## Ets1 – Protein C-ets-1, Mus musculus

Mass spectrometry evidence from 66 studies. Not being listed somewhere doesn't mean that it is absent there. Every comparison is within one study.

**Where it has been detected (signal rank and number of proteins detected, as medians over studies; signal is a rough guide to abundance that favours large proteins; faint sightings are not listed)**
  γδT17 cells — no. 330 of 6100 (1 study)
  natural killer cells — no. 1100 of 4600 (1 study)
  marginal zone B cells — no. 1500 of 4900 (1 study)
  splenic marginal zone B cells — no. 1500 of 4900 (1 study)
  CD4+ T cells — no. 1800 of 6600 (8 studies, middle half 1700 to 2500)
  thymus — no. 2100 of 7800 (3 studies, 2100 to 3900)
  T cells — no. 2100 of 6100 (3 studies, 1900 to 3700)
  naive CD8+ T cells — no. 2000 of 4700 (2 studies, 1900 to 2100)
  activated splenocytes — no. 2100 of 5000 (1 study)
  naive CD4+ T cells — no. 1800 of 3800 (3 studies, 1800 to 1900)
  spleen T cells — no. 1800 of 3300 (1 study)
  lymph node T cells — no. 2800 of 7000 (1 study)
  spleen B cells — no. 2600 of 5900 (2 studies, 2400 to 2700)
  activated CD4+ T cells — no. 2300 of 4600 (2 studies, 2000 to 2700)
  Th2 cells — no. 3000 of 7200 (2 studies, 2000 to 4000)
  spleen — no. 3200 of 7200 (6 studies, 2600 to 5800)
  CD8+ T cells — no. 3100 of 6800 (10 studies, middle half 2500 to 3700)
  blood basophils — no. 2500 of 3700 (1 study)
  activated B cells — no. 3700 of 7800 (2 studies, 2700 to 4600)
  B cells — no. 3600 of 6800 (2 studies, 2600 to 4500)
  cytotoxic T cells — no. 3600 of 6700 (4 studies, 3500 to 3900)
  kidney glomerulus — no. 4100 of 8800 (1 study)
  liver sinusoidal endothelial cells — no. 3900 of 6500 (1 study)
  E0771 cells — no. 3900 of 6000 (1 study)
  B16-F10 cells — no. 4400 of 7400 (1 study)
  Th17 cells — no. 4000 of 6000 (1 study)
  microglia — no. 5100 of 8300 (2 studies, 4200 to 5900)
  embryonic fibroblasts — no. 5200 of 7700 (1 study)
  hepatoma cells — no. 5900 of 8600 (1 study)

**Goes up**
  DSS colitis day 10 vs healthy — decellularized extracellular matrix of colon from mice — 2.8× (n=5)
  CCl4 vs olive oil control — liver of male C57BL/6 mice — 1.4× (n=3)
  Ndufs4 knockout vs non-targeting control — allograft tumors of mouse melanoma cells grown in C57BL/6 mice — 1.6× (n=4)
  4 weeks vs 1 week of age — spleen of C57BL/6J mice — 2.1× (n=10)

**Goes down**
  LPS + IL-4 stimulation vs naive — primary B cells from mouse lymph nodes, activated in culture — 2× (n=3)
  activated vs naive — primary B cells from mouse lymph nodes — 9.2× (n=3)
  LPS and IL-4 (24 h) vs naive — CD19+ B cells sorted from lymph nodes of adult C57BL/6 mice — 1.9× (n=3)
  anti-CD40 (40 h) vs naive — B cells purified from lymph nodes of adult C57BL/6 mice — 1.7× (n=3)
  anti-CD40 + IL-4 (40 h) vs naive — B cells purified from lymph nodes of adult C57BL/6 mice — 2× (n=3)
  anti-IgM (40 h) vs naive — B cells purified from lymph nodes of adult C57BL/6 mice — 4.5× (n=3)
  anti-IgM + anti-CD40 (40 h) vs naive — B cells purified from lymph nodes of adult C57BL/6 mice — 6.4× (n=3); this study has 2 more such comparisons
  CD3/CD28 activation for 24 h vs non-stimulated, empty vector — primary CD4+ T cells from mice transduced with an empty vector — 2.6× (n=4)
  CD3/CD28 activation for 48 h vs non-stimulated, empty vector — primary CD4+ T cells from mice transduced with an empty vector — 2.8× (n=4)
  CD3/CD28 stimulation for 48 h vs not stimulated, Foxk1 knockout — CD8+ T cells from wild-type mice — 1.9× (n=4)
  cycloheximide vs none, during 4.5 h anti-CD3 restimulation, wild type — in vitro activated cytotoxic T lymphocytes from mouse, maintained in IL-2 — 2.3× (n=4)
  cycloheximide vs none, during 4.5 h anti-CD3 restimulation, Usp30 knockout — in vitro activated cytotoxic T lymphocytes from mouse, maintained in IL-2 — 2× (n=4)
  200 nM halofuginone (5 h) vs untreated, in eIF2α S/S cells — mouse embryonic fibroblasts with wild-type eIF2α (S/S) — 1.6× (n=2)
  200 nM halofuginone (5 h) vs untreated, in eIF2α A/A cells — mouse embryonic fibroblasts with non-phosphorylatable eIF2α (S51A, A/A) — 2× (n=2)
  Ctu1 knockout vs control, both with 50 nM rapamycin — mouse EPP2 pancreatic cancer cells with doxycycline-induced Cas9 — 1.6× (n=5)
  6-AN/Cys@ZIF-8 (24 h) vs untreated — mouse Hepa1-6 hepatoma cells — 2× (n=4)
  activated (CD11a-positive) vs control (CD11a-negative) CD4+ T cells, in wild-type mice — flow-sorted splenic CD4+ T cells from Plasmodium chabaudi-infected mice at day 6 of infection — 1.6× (n=3)
  activated (CD11a-positive) vs control (CD11a-negative) CD4+ T cells, in P2rx7 knockout mice — flow-sorted splenic CD4+ T cells from Plasmodium chabaudi-infected mice at day 6 of infection — 1.8× (n=3)

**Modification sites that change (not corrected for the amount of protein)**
  S251 phosphorylation (P27577): HBSS starvation (1 h) vs fed DMEM, in ULK1-re-expressing cells — ULK1/ULK2 double knockout mouse embryonic fibroblasts — 1.6× lower (n=5)
  S285 phosphorylation (P27577): HBSS starvation (1 h) vs fed DMEM, in ULK1-re-expressing cells — ULK1/ULK2 double knockout mouse embryonic fibroblasts — 1.5× lower (n=5)